## Protein content of primary human hepatocytes (rows 1–369 of 3326)

Primary hepatocytes isolated from human liver donors were lysed and their proteins profiled by isobaric-tag mass spectrometry. The study concerns HSD17B13, a lipid-droplet enzyme of hepatocytes whose protective variants guard against chronic liver disease; contrary to the usual account of these variants as loss-of-function, the study reports that they retain catalytic activity. Here, donors of different HSD17B13 variant classes are combined to describe the overall hepatocyte proteome.

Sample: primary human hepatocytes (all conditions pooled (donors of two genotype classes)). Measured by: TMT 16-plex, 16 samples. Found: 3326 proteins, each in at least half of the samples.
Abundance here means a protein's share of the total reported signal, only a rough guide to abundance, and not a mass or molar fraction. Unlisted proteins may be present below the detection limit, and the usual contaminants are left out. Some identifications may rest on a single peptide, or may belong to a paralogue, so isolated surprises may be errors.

Rank	Symbol	Accession	Protein name	Share (%)
1	ALB	P02768	Albumin	7.7
2	CPS1	P31327	Carbamoyl-phosphate synthase [ammonia], mitochondrial	4.3
3	ADH1C	P00326	Alcohol dehydrogenase 1C	2.4
4	FABP1	P07148	Fatty acid-binding protein, liver	1.8
5	AHSG	P02765	Alpha-2-HS-glycoprotein	1.4
6	ALDOB	P05062	Fructose-bisphosphate aldolase B	1.2
7	ADH1B	P00325	All-trans-retinol dehydrogenase [NAD(+)] ADH1B	1.2
8	ALDH2	P05091	Aldehyde dehydrogenase, mitochondrial	1.1
9	ACTB	P60709	Actin, cytoplasmic 1	0.95
10	CES1	P23141	Liver carboxylesterase 1	0.71
11	KRT8	P05787	Keratin, type II cytoskeletal 8	0.63
12	HSPA5	P11021	Endoplasmic reticulum chaperone BiP	0.61
13	ADH4	P08319	All-trans-retinol dehydrogenase [NAD(+)] ADH4	0.6
14	HMGCS2	P54868	Hydroxymethylglutaryl-CoA synthase, mitochondrial	0.58
15	GSTA1	P08263	Glutathione S-transferase A1	0.56
16	GLUD1	P00367	Glutamate dehydrogenase 1, mitochondrial	0.55
17	ACAT1	P24752	Acetyl-CoA acetyltransferase, mitochondrial	0.55
18	UGP2	Q16851	UTP--glucose-1-phosphate uridylyltransferase	0.51
19	HSPD1	P10809	60 kDa heat shock protein, mitochondrial	0.5
20	HP	P00738	Haptoglobin	0.48
21	P4HB	P07237	Protein disulfide-isomerase	0.46
22	PEBP1	P30086	Phosphatidylethanolamine-binding protein 1	0.42
23	ECHS1	P30084	Enoyl-CoA hydratase, mitochondrial	0.42
24	ACSL1	P33121	Long-chain-fatty-acid--CoA ligase 1	0.41
25	FASN	P49327	Fatty acid synthase	0.41
26	ETFA	P13804	Electron transfer flavoprotein subunit alpha, mitochondrial	0.41
27	ASS1	P00966	Argininosuccinate synthase	0.4
28	KRT18	P05783	Keratin, type I cytoskeletal 18	0.4
29	ACAA2	P42765	3-ketoacyl-CoA thiolase, mitochondrial	0.4
30	ALDH1L1	O75891	Cytosolic 10-formyltetrahydrofolate dehydrogenase	0.39
31	AOX1	Q06278	Aldehyde oxidase	0.38
32	EHHADH	Q08426	Peroxisomal bifunctional enzyme	0.38
33	RRBP1	Q9P2E9	Ribosome-binding protein 1	0.37
34	PGM1	P36871	Phosphoglucomutase-1	0.36
35	HSP90B1	P14625	Endoplasmin	0.36
36	ATP5F1A	P25705	ATP synthase F(1) complex subunit alpha, mitochondrial	0.35
37	MTHFD1	P11586	C-1-tetrahydrofolate synthase, cytoplasmic	0.35
38	HSPA9	P38646	Stress-70 protein, mitochondrial	0.34
39	PDIA4	P13667	Protein disulfide-isomerase A4	0.33
40	SPTAN1	Q13813	Spectrin alpha chain, non-erythrocytic 1	0.33
41	GAPDH	P04406	Glyceraldehyde-3-phosphate dehydrogenase	0.33
42	HADHA	P40939	Trifunctional enzyme subunit alpha, mitochondrial	0.32
43	PYGL	P06737	Glycogen phosphorylase, liver form	0.32
44	HSP90AA1	P07900	Heat shock protein HSP 90-alpha	0.32
45	AKR1C3	P42330	Aldo-keto reductase family 1 member C3	0.31
46	ACSM2B	Q68CK6	Acyl-coenzyme A synthetase ACSM2B, mitochondrial	0.31
47	FLNB	O75369	Filamin-B	0.31
48	H4C1	P62805	Histone H4	0.29
49	GOT2	P00505	Aspartate aminotransferase, mitochondrial	0.29
50	CAT	P04040	Catalase	0.29
51	BHMT	Q93088	Betaine--homocysteine S-methyltransferase 1	0.29
52	FTCD	O95954	Formimidoyltransferase-cyclodeaminase	0.29
53	PC	P11498	Pyruvate carboxylase, mitochondrial	0.28
54	HSPA8	P11142	Heat shock cognate 71 kDa protein	0.28
55	MYH9	P35579	Myosin-9	0.28
56	CALR	P27797	Calreticulin	0.28
57	PCK2	Q16822	Phosphoenolpyruvate carboxykinase [GTP], mitochondrial	0.28
58	ALDH4A1	P30038	Delta-1-pyrroline-5-carboxylate dehydrogenase, mitochondrial	0.27
59	EEF2	P13639	Elongation factor 2	0.27
60	PRDX1	Q06830	Peroxiredoxin-1	0.27
61	ALDH1A1	P00352	Aldehyde dehydrogenase 1A1	0.26
62	PPIB	P23284	Peptidyl-prolyl cis-trans isomerase B	0.26
63	TKFC	Q3LXA3	Triokinase/FMN cyclase	0.26
64	ENO1	P06733	Alpha-enolase	0.26
65	IDH1	O75874	Isocitrate dehydrogenase [NADP] cytoplasmic	0.25
66	NNT	Q13423	NAD(P) transhydrogenase, mitochondrial	0.25
67	ADH6	P28332	Alcohol dehydrogenase 6	0.25
68	PDIA3	P30101	Protein disulfide-isomerase A3	0.25
69	MDH2	P40926	Malate dehydrogenase, mitochondrial	0.25
70	ANXA6	P08133	Annexin A6	0.24
71	SOD1	P00441	Superoxide dismutase [Cu-Zn]	0.24
72	GATM	P50440	Glycine amidinotransferase, mitochondrial	0.24
73	ECH1	Q13011	Delta(3,5)-Delta(2,4)-dienoyl-CoA isomerase, mitochondrial	0.24
74	ALDH6A1	Q02252	Methylmalonate-semialdehyde/malonate-semialdehyde dehydrogenase [acylating], mitochondrial	0.24
75	EPHX1	P07099	Epoxide hydrolase 1	0.23
76	ARG1	P05089	Arginase-1	0.23
77	TPI1	P60174	Triosephosphate isomerase	0.23
78	RPS27A	P62979	Ubiquitin-ribosomal protein eS31 fusion protein	0.23
79	DECR1	Q16698	2,4-dienoyl-CoA reductase [(3E)-enoyl-CoA-producing], mitochondrial	0.23
80	FBP1	P09467	Fructose-1,6-bisphosphatase 1	0.23
81	AGXT	P21549	Alanine--glyoxylate aminotransferase	0.22
82	ACADSB	P45954	Short/branched chain specific acyl-CoA dehydrogenase, mitochondrial	0.22
83	SPTBN1	Q01082	Spectrin beta chain, non-erythrocytic 1	0.22
84	SOD2	P04179	Superoxide dismutase [Mn], mitochondrial	0.22
85	ATP5F1B	P06576	ATP synthase F(1) complex subunit beta, mitochondrial	0.22
86	IQGAP2	Q13576	Ras GTPase-activating-like protein IQGAP2	0.22
87	MT2A	P02795	Metallothionein-2	0.22
88	HSD17B4	P51659	Peroxisomal multifunctional enzyme type 2	0.22
89	RIDA	P52758	2-iminobutanoate/2-iminopropanoate deaminase	0.21
90	PARK7	Q99497	Parkinson disease protein 7	0.21
91	PGK1	P00558	Phosphoglycerate kinase 1	0.2
92	HADHB	P55084	Trifunctional enzyme subunit beta, mitochondrial	0.2
93	DCXR	Q7Z4W1	L-xylulose reductase	0.2
94	PPIA	P62937	Peptidyl-prolyl cis-trans isomerase A	0.2
95	SUCLG2	Q96I99	Succinate--CoA ligase [GDP-forming] subunit beta, mitochondrial	0.2
96	H2BC12	O60814	Histone H2B type 1-K	0.2
97	TGM2	P21980	Protein-glutamine gamma-glutamyltransferase 2	0.19
98	IDH2	P48735	Isocitrate dehydrogenase [NADP], mitochondrial	0.19
99	PFN1	P07737	Profilin-1	0.19
100	A2M	P01023	Alpha-2-macroglobulin	0.19
101	NNMT	P40261	Nicotinamide N-methyltransferase	0.19
102	RPLP1	P05386	Large ribosomal subunit protein P1	0.19
103	FH	P07954	Fumarate hydratase, mitochondrial	0.18
104	LMNA	P02545	Prelamin-A/C	0.18
105	PLEC	Q15149	Plectin	0.18
106	C3	P01024	Complement C3	0.18
107	ABAT	P80404	4-aminobutyrate aminotransferase, mitochondrial	0.18
108	HMGCL	P35914	Hydroxymethylglutaryl-CoA lyase, mitochondrial	0.18
109	SORD	Q00796	Sorbitol dehydrogenase	0.18
110	SERPINA1	P01009	Alpha-1-antitrypsin	0.18
111	TUBB4B	P68371	Tubulin beta-4B chain	0.18
112	SCP2	P22307	Sterol carrier protein 2	0.18
113	LDHA	P00338	L-lactate dehydrogenase A chain	0.18
114	ACAA1	P09110	3-ketoacyl-CoA thiolase, peroxisomal	0.18
115	RDH16	O75452	Retinol dehydrogenase 16	0.18
116	EEF1A1	P68104	Elongation factor 1-alpha 1	0.18
117	AGL	P35573	Glycogen debranching enzyme	0.18
118	DMGDH	Q9UI17	Dimethylglycine dehydrogenase, mitochondrial	0.17
119	TF	P02787	Serotransferrin	0.17
120	ACADVL	P49748	Very long-chain specific acyl-CoA dehydrogenase, mitochondrial	0.17
121	MAOA	P21397	Amine oxidase [flavin-containing] A	0.17
122	MTTP	P55157	Microsomal triglyceride transfer protein large subunit	0.17
123	FGA	P02671	Fibrinogen alpha chain	0.17
124	ETFDH	Q16134	Electron transfer flavoprotein-ubiquinone oxidoreductase, mitochondrial	0.17
125	H1-4	P10412	Histone H1.4	0.17
126	H3C1	P68431	Histone H3.1	0.16
127	ASL	P04424	Argininosuccinate lyase	0.16
128	ACADM	P11310	Medium-chain specific acyl-CoA dehydrogenase, mitochondrial	0.16
129	AHNAK	Q09666	Neuroblast differentiation-associated protein AHNAK	0.16
130	POR	P16435	NADPH--cytochrome P450 reductase	0.16
131	ACTN4	O43707	Alpha-actinin-4	0.16
132	MMUT	P22033	Methylmalonyl-CoA mutase, mitochondrial	0.16
133	SELENBP1	Q13228	Methanethiol oxidase	0.16
134	VDAC1	P21796	Non-selective voltage-gated ion channel VDAC1	0.16
135	SND1	Q7KZF4	Staphylococcal nuclease domain-containing protein 1	0.16
136	HPD	P32754	4-hydroxyphenylpyruvate dioxygenase	0.16
137	GPI	P06744	Glucose-6-phosphate isomerase	0.15
138	AKR1A1	P14550	Aldo-keto reductase family 1 member A1	0.15
139	PRDX6	P30041	Peroxiredoxin-6	0.15
140	CTSD	P07339	Cathepsin D	0.15
141	UGDH	O60701	UDP-glucose 6-dehydrogenase	0.15
142	HSPA1B	P0DMV9	Heat shock 70 kDa protein 1B	0.15
143	SLC25A13	Q9UJS0	Electrogenic aspartate/glutamate antiporter SLC25A13, mitochondrial	0.15
144	LAP3	P28838	Cytosol aminopeptidase	0.14
145	PTGR1	Q14914	Prostaglandin reductase 1	0.14
146	RPN1	P04843	Dolichyl-diphosphooligosaccharide--protein glycosyltransferase subunit 1	0.14
147	HSPE1	P61604	10 kDa heat shock protein, mitochondrial	0.14
148	BDH1	Q02338	D-beta-hydroxybutyrate dehydrogenase, mitochondrial	0.14
149	GSTO1	P78417	Glutathione S-transferase omega-1	0.14
150	PKLR	P30613	Pyruvate kinase PKLR	0.14
151	GOT1	P17174	Aspartate aminotransferase, cytoplasmic	0.14
152	GPD1	P21695	Glycerol-3-phosphate dehydrogenase [NAD(+)], cytoplasmic	0.14
153	ATP5PD	O75947	ATP synthase peripheral stalk subunit d, mitochondrial	0.14
154	OTC	P00480	Ornithine transcarbamylase, mitochondrial	0.14
155	MDH1	P40925	Malate dehydrogenase, cytoplasmic	0.14
156	UGT2B7	P16662	UDP-glucuronosyltransferase 2B7	0.13
157	ALDH9A1	P49189	4-trimethylaminobutyraldehyde dehydrogenase	0.13
158	ACO1	P21399	Cytoplasmic aconitate hydratase	0.13
159	CBR1	P16152	Carbonyl reductase [NADPH] 1	0.13
160	RPS3	P23396	Small ribosomal subunit protein uS3	0.13
161	TUFM	P49411	Elongation factor Tu, mitochondrial	0.13
162	C4A	P0C0L4	Complement C4-A	0.13
163	ADH5	P11766	Alcohol dehydrogenase class-3	0.13
164	HIBCH	Q6NVY1	3-hydroxyisobutyryl-CoA hydrolase, mitochondrial	0.13
165	ETFB	P38117	Electron transfer flavoprotein subunit beta	0.13
166	NADK2	Q4G0N4	NAD kinase 2, mitochondrial	0.12
167	GC	P02774	Vitamin D-binding protein	0.12
168	AIFM1	O95831	Apoptosis-inducing factor 1, mitochondrial	0.12
169	GLYAT	Q6IB77	Glycine N-acyltransferase	0.12
170	CLTC	Q00610	Clathrin heavy chain 1	0.12
171	ALDH5A1	P51649	Succinate-semialdehyde dehydrogenase, mitochondrial	0.12
172	AHCY	P23526	Adenosylhomocysteinase	0.12
173	PHB2	Q99623	Prohibitin-2	0.12
174	ACY1	Q03154	Aminoacylase-1	0.12
175	SDHA	P31040	Succinate dehydrogenase [ubiquinone] flavoprotein subunit, mitochondrial	0.12
176	TLN1	Q9Y490	Talin-1	0.12
177	PHB1	P35232	Prohibitin 1	0.12
178	SLC27A5	Q9Y2P5	Long-chain fatty acid transport protein 5	0.12
179	RPL7	P18124	Large ribosomal subunit protein uL30	0.12
180	ALDH7A1	P49419	Alpha-aminoadipic semialdehyde dehydrogenase	0.11
181	NCL	P19338	Nucleolin	0.11
182	TUBA1C	Q9BQE3	Tubulin alpha-1C chain	0.11
183	FMO3	P31513	Flavin-containing monooxygenase 3	0.11
184	FGG	P02679	Fibrinogen gamma chain	0.11
185	CYP3A4	P08684	Cytochrome P450 3A4	0.11
186	SLC25A5	P05141	ADP/ATP translocase 2	0.11
187	RPLP0	P05388	Large ribosomal subunit protein uL10	0.11
188	CYP2C8	P10632	Cytochrome P450 2C8	0.11
189	HSDL2	Q6YN16	Hydroxysteroid dehydrogenase-like protein 2	0.1
190	HDLBP	Q00341	Vigilin	0.1
191	HYOU1	Q9Y4L1	Hypoxia up-regulated protein 1	0.1
192	CRYZ	Q08257	Quinone oxidoreductase	0.1
193	HAO1	Q9UJM8	2-Hydroxyacid oxidase 1	0.1
194	AK3	Q9UIJ7	GTP:AMP phosphotransferase AK3, mitochondrial	0.1
195	TMT1A	Q9H8H3	Thiol S-methyltransferase TMT1A	0.1
196	SLC25A3	Q00325	Solute carrier family 25 member 3	0.1
197	CA2	P00918	Carbonic anhydrase 2	0.1
198	CCT8	P50990	T-complex protein 1 subunit theta	0.1
199	MAT1A	Q00266	S-adenosylmethionine synthase isoform type-1	0.099
200	CPT2	P23786	Carnitine O-palmitoyltransferase 2, mitochondrial	0.099
201	ATP5PO	P48047	ATP synthase peripheral stalk subunit OSCP, mitochondrial	0.097
202	YWHAE	P62258	14-3-3 protein epsilon	0.096
203	FMO5	P49326	Flavin-containing monooxygenase 5	0.096
204	HSD17B10	Q99714	3-hydroxyacyl-CoA dehydrogenase type-2	0.096
205	UQCRC2	P22695	Cytochrome b-c1 complex subunit 2, mitochondrial	0.095
206	NAPRT	Q6XQN6	Nicotinate phosphoribosyltransferase	0.095
207	TALDO1	P37837	Transaldolase	0.095
208	DPYS	Q14117	Dihydropyrimidinase	0.095
209	RPL17	P18621	Large ribosomal subunit protein uL22	0.094
210	SLC25A20	O43772	Mitochondrial carnitine/acylcarnitine carrier protein	0.093
211	ACOX2	Q99424	Peroxisomal acyl-coenzyme A oxidase 2	0.093
212	PECR	Q9BY49	Peroxisomal trans-2-enoyl-CoA reductase	0.093
213	ADH1A	P07327	Alcohol dehydrogenase 1A	0.092
214	SARDH	Q9UL12	Sarcosine dehydrogenase, mitochondrial	0.091
215	HNRNPA2B1	P22626	Heterogeneous nuclear ribonucleoproteins A2/B1	0.09
216	PRDX3	P30048	Thioredoxin-dependent peroxide reductase, mitochondrial	0.089
217	RPS3A	P61247	Small ribosomal subunit protein eS1	0.088
218	ATP5IF1	Q9UII2	ATPase inhibitor, mitochondrial	0.088
219	PLS3	P13797	Plastin-3	0.087
220	ANXA4	P09525	Annexin A4	0.086
221	TKT	P29401	Transketolase	0.086
222	RPL4	P36578	Large ribosomal subunit protein uL4	0.086
223	HADH	Q16836	Hydroxyacyl-coenzyme A dehydrogenase, mitochondrial	0.086
224	COPA	P53621	Coatomer subunit alpha	0.085
225	SHMT2	P34897	Serine hydroxymethyltransferase, mitochondrial	0.085
226	SHMT1	P34896	Serine hydroxymethyltransferase, cytosolic	0.084
227	LTF	P02788	Lactotransferrin	0.084
228	PCCA	P05165	Propionyl-CoA carboxylase alpha chain, mitochondrial	0.084
229	RPL7A	P62424	Large ribosomal subunit protein eL8	0.084
230	IMMT	Q16891	MICOS complex subunit MIC60	0.083
231	CYP2E1	P05181	Cytochrome P450 2E1	0.082
232	UBA1	P22314	Ubiquitin-like modifier-activating enzyme 1	0.082
233	NIT2	Q9NQR4	Omega-amidase NIT2	0.082
234	UGT1A6	P19224	UDP-glucuronosyltransferase 1A6	0.082
235	RPS11	P62280	Small ribosomal subunit protein uS17	0.082
236	GRHPR	Q9UBQ7	Glyoxylate reductase/hydroxypyruvate reductase	0.081
237	ATP1A1	P05023	Sodium/potassium-transporting ATPase subunit alpha-1	0.08
238	TST	Q16762	Thiosulfate sulfurtransferase	0.08
239	RPL6	Q02878	Large ribosomal subunit protein eL6	0.08
240	RPL18	Q07020	Large ribosomal subunit protein eL18	0.08
241	FAH	P16930	Fumarylacetoacetase	0.08
242	CMPK1	P30085	UMP-CMP kinase	0.079
243	PIPOX	Q9P0Z9	Peroxisomal sarcosine oxidase	0.079
244	GANAB	Q14697	Neutral alpha-glucosidase AB	0.079
245	VCP	P55072	Transitional endoplasmic reticulum ATPase	0.079
246	FTL	P02792	Ferritin light chain	0.078
247	HNRNPK	P61978	Heterogeneous nuclear ribonucleoprotein K	0.078
248	RGN	Q15493	Regucalcin	0.078
249	PSAT1	Q9Y617	Phosphoserine aminotransferase	0.078
250	RPS2	P15880	Small ribosomal subunit protein uS5	0.078
251	FGB	P02675	Fibrinogen beta chain	0.077
252	DLST	P36957	Dihydrolipoyllysine-residue succinyltransferase component of 2-oxoglutarate dehydrogenase complex, mitochondrial	0.077
253	PCCB	P05166	Propionyl-CoA carboxylase beta chain, mitochondrial	0.077
254	LRPPRC	P42704	Leucine-rich PPR motif-containing protein, mitochondrial	0.075
255	DLD	P09622	Dihydrolipoyl dehydrogenase, mitochondrial	0.075
256	AARS1	P49588	Alanine--tRNA ligase, cytoplasmic	0.074
257	MYO1B	O43795	Unconventional myosin-Ib	0.074
258	COX5B	P10606	Cytochrome c oxidase subunit 5B, mitochondrial	0.074
259	UROC1	Q96N76	Urocanate hydratase	0.074
260	SULT2A1	Q06520	Sulfotransferase 2A1	0.074
261	RPS9	P46781	Small ribosomal subunit protein uS4	0.073
262	RPL28	P46779	Large ribosomal subunit protein eL28	0.072
263	AKR1D1	P51857	Aldo-keto reductase family 1 member D1	0.072
264	TXN	P10599	Thioredoxin	0.072
265	ACO2	Q99798	Aconitate hydratase, mitochondrial	0.071
266	ALDH3A2	P51648	Aldehyde dehydrogenase family 3 member A2	0.071
267	QPRT	Q15274	Nicotinate-nucleotide pyrophosphorylase [carboxylating]	0.071
268	ALDH8A1	Q9H2A2	2-aminomuconic semialdehyde dehydrogenase	0.07
269	H6PD	O95479	GDH/6PGL endoplasmic bifunctional protein	0.069
270	GDI2	P50395	Rab GDP dissociation inhibitor beta	0.069
271	NAMPT	P43490	Nicotinamide phosphoribosyltransferase	0.069
272	USO1	O60763	General vesicular transport factor p115	0.069
273	MCCC2	Q9HCC0	Methylcrotonoyl-CoA carboxylase beta chain, mitochondrial	0.069
274	PRDX5	P30044	Peroxiredoxin-5, mitochondrial	0.069
275	HSD11B1	P28845	11-beta-hydroxysteroid dehydrogenase 1	0.069
276	HSPB1	P04792	Heat shock protein beta-1	0.068
277	CAP1	Q01518	Adenylyl cyclase-associated protein 1	0.068
278	CNDP2	Q96KP4	Cytosolic non-specific dipeptidase	0.068
279	UPB1	Q9UBR1	Beta-ureidopropionase	0.068
280	RAB1A	P62820	Ras-related protein Rab-1A	0.068
281	TCP1	P17987	T-complex protein 1 subunit alpha	0.068
282	GLDC	P23378	Glycine dehydrogenase (decarboxylating), mitochondrial	0.068
283	HSP90AB1	P08238	Heat shock protein HSP 90-beta	0.068
284	CKAP4	Q07065	Cytoskeleton-associated protein 4	0.068
285	CTSB	P07858	Cathepsin B	0.068
286	PSME1	Q06323	Proteasome activator complex subunit 1	0.068
287	PHGDH	O43175	D-3-phosphoglycerate dehydrogenase	0.068
288	NDUFA4	O00483	Cytochrome c oxidase subunit NDUFA4	0.068
289	ERLIN2	O94905	Erlin-2	0.067
290	MGST1	P10620	Microsomal glutathione S-transferase 1	0.067
291	UGT2B4	P06133	UDP-glucuronosyltransferase 2B4	0.067
292	DHRS4	Q9BTZ2	Dehydrogenase/reductase SDR family member 4	0.067
293	AASS	Q9UDR5	Alpha-aminoadipic semialdehyde synthase, mitochondrial	0.066
294	RPL13A	P40429	Large ribosomal subunit protein uL13	0.066
295	CYP2A6	P11509	Cytochrome P450 2A6	0.066
296	VDAC2	P45880	Non-selective voltage-gated ion channel VDAC2	0.065
297	EIF4A1	P60842	Eukaryotic initiation factor 4A-I	0.065
298	PRKCSH	P14314	Glucosidase 2 subunit beta	0.065
299	CYB5A	P00167	Cytochrome b5	0.065
300	HGD	Q93099	Homogentisate 1,2-dioxygenase	0.064
301	EPHX2	P34913	Bifunctional epoxide hydrolase 2	0.064
302	ATP2A2	P16615	Sarcoplasmic/endoplasmic reticulum calcium ATPase 2	0.064
303	PON3	Q15166	Serum paraoxonase/lactonase 3	0.064
304	CTH	P32929	Cystathionine gamma-lyase	0.063
305	RPL3	P39023	Large ribosomal subunit protein uL3	0.063
306	RPL23A	P62750	Large ribosomal subunit protein uL23	0.062
307	ACOX1	Q15067	Peroxisomal acyl-coenzyme A oxidase 1	0.062
308	KHK	P50053	Ketohexokinase	0.062
309	PDIA6	Q15084	Protein disulfide-isomerase A6	0.062
310	ENO3	P13929	Beta-enolase	0.062
311	RPL11	P62913	Large ribosomal subunit protein uL5	0.062
312	NIPSNAP1	Q9BPW8	Protein NipSnap homolog 1	0.062
313	SLC27A2	O14975	Long-chain fatty acid transport protein 2	0.062
314	YWHAZ	P63104	14-3-3 protein zeta/delta	0.062
315	ANXA2	P07355	Annexin A2	0.062
316	RPS26	P62854	Small ribosomal subunit protein eS26	0.062
317	RPL23	P62829	Large ribosomal subunit protein uL14	0.062
318	EIF5A	P63241	Eukaryotic translation initiation factor 5A-1	0.062
319	EEF1G	P26641	Elongation factor 1-gamma	0.061
320	UQCRC1	P31930	Cytochrome b-c1 complex subunit 1, mitochondrial	0.061
321	ACOT1	Q86TX2	Acyl-coenzyme A thioesterase 1	0.061
322	HNRNPU	Q00839	Heterogeneous nuclear ribonucleoprotein U	0.061
323	ATP5F1C	P36542	ATP synthase F(1) complex subunit gamma, mitochondrial	0.061
324	AFP	P02771	Alpha-fetoprotein	0.061
325	RAD23B	P54727	UV excision repair protein RAD23 homolog B	0.061
326	MAOB	P27338	Amine oxidase [flavin-containing] B	0.061
327	VCL	P18206	Vinculin	0.06
328	PCBP1	Q15365	Poly(rC)-binding protein 1	0.06
329	SDHB	P21912	Succinate dehydrogenase [ubiquinone] iron-sulfur subunit, mitochondrial	0.059
330	DDT	P30046	D-dopachrome decarboxylase	0.059
331	GBE1	Q04446	1,4-alpha-glucan-branching enzyme	0.059
332	CYP1A2	P05177	Cytochrome P450 1A2	0.059
333	DSP	P15924	Desmoplakin	0.059
334	SULT1A1	P50225	Sulfotransferase 1A1	0.059
335	PRDX2	P32119	Peroxiredoxin-2	0.059
336	NPM1	P06748	Nucleophosmin	0.059
337	APMAP	Q9HDC9	Adipocyte plasma membrane-associated protein	0.059
338	SLC25A10	Q9UBX3	Mitochondrial dicarboxylate carrier	0.059
339	ATP5PB	P24539	ATP synthase peripheral stalk subunit b, mitochondrial	0.059
340	RPL12	P30050	Large ribosomal subunit protein uL11	0.058
341	CMBL	Q96DG6	Carboxymethylenebutenolidase homolog	0.058
342	DDOST	P39656	Dolichyl-diphosphooligosaccharide--protein glycosyltransferase 48 kDa subunit	0.058
343	RPS7	P62081	Small ribosomal subunit protein eS7	0.058
344	SFXN1	Q9H9B4	Sideroflexin-1	0.058
345	CTNNA1	P35221	Catenin alpha-1	0.058
346	CLYBL	Q8N0X4	Citramalyl-CoA lyase, mitochondrial	0.057
347	AK2	P54819	Adenylate kinase 2, mitochondrial	0.057
348	SEC61A1	P61619	Protein transport protein Sec61 subunit alpha isoform 1	0.057
349	HSPA4	P34932	Heat shock 70 kDa protein 4	0.057
350	GSTK1	Q9Y2Q3	Glutathione S-transferase kappa 1	0.057
351	UGT2B17	O75795	UDP-glucuronosyltransferase 2B17	0.057
352	SEC31A	O94979	Protein transport protein Sec31A	0.057
353	SRPRB	Q9Y5M8	Signal recognition particle receptor subunit beta	0.056
354	TXNDC5	Q8NBS9	Thioredoxin domain-containing protein 5	0.056
355	ACSL5	Q9ULC5	Long-chain-fatty-acid--CoA ligase 5	0.056
356	CYP4F2	P78329	Cytochrome P450 4F2	0.056
357	ACADS	P16219	Short-chain specific acyl-CoA dehydrogenase, mitochondrial	0.056
358	CFL2	Q9Y281	Cofilin-2	0.056
359	ALDOA	P04075	Fructose-bisphosphate aldolase A	0.056
360	AKR1C2	P52895	Aldo-keto reductase family 1 member C2	0.056
361	HNRNPC	P07910	Heterogeneous nuclear ribonucleoproteins C1/C2	0.056
362	MTDH	Q86UE4	Protein LYRIC	0.055
363	PSAP	P07602	Prosaposin	0.055
364	RPS13	P62277	Small ribosomal subunit protein uS15	0.055
365	TRAP1	Q12931	Heat shock protein 75 kDa, mitochondrial	0.054
366	DYNC1H1	Q14204	Cytoplasmic dynein 1 heavy chain 1	0.054
367	ECI2	O75521	Enoyl-CoA delta isomerase 2	0.054
368	CANX	P27824	Calnexin	0.054
369	WDR1	O75083	WD repeat-containing protein 1	0.054

Albumin leads the list, and the urea-cycle enzymes carbamoyl-phosphate synthase 1 and argininosuccinate synthase rank high, as expected for hepatocytes. Alcohol and aldehyde metabolism (ADH1B, ADH1C, ADH4, ALDH2), fatty-acid oxidation and ketogenesis (HADHA, ECHS1, ACAA2, HMGCS2) are also prominent. Keratins 8 and 18, the simple-epithelial keratins of hepatocytes, appear among the abundant structural proteins.